Title: CELE_Y54E5B.2 (WD_REPEATS_REGION domain-containing protein) in Caenorhabditis elegans [Q9XWF9]

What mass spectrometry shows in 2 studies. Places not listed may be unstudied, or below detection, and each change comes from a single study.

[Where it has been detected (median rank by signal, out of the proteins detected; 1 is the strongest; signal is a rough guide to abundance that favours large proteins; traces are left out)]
- young adult	no. 2100 of 4900 (1 study)

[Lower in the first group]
- whole L1 larvae of Caenorhabditis elegans (wild type N2) | UV-B (60 mJ/cm2, 6 h) vs mock treatment | 1.6-fold (n=5)
- whole L1 larvae of Caenorhabditis elegans lin-52(n771) mutants | UV-B (60 mJ/cm2, 6 h) vs mock treatment | 1.7-fold (n=5)